**ZMO0555 – YlxR domain-containing protein, Zymomonas mobilis**

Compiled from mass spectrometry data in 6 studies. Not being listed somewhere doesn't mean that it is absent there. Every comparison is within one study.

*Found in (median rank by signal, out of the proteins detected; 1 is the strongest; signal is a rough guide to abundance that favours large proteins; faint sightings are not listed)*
- cultured cells  no. 730 of 1500 (6 studies, 580 to 780)

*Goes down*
- extracellular fraction (culture supernatant) of Zymomonas mobilis ZM4 expressing Caulobacter crescentus glycosyl hydrolase GH3; cellobiose-adapted growth vs glucose growth: 1.8× (n=3)
- extracellular fraction (culture supernatant) of Zymomonas mobilis ZM4 expressing Caulobacter crescentus glycosyl hydrolase GH3; sucrose-adapted growth vs glucose growth: 1.7× (n=3)
- Zymomonas mobilis ZM4 cells grown in minimal medium with glucose vs Zymomonas mobilis ZM4 cells grown in rich medium with glucose; minimal vs rich medium, anaerobic, growth phase: 1.7× (n=3)
- Zymomonas mobilis ZM4 cells grown in minimal medium with glucose vs Zymomonas mobilis ZM4 cells grown in rich medium with glucose; minimal vs rich medium, anaerobic, stationary phase: 1.9× (n=3)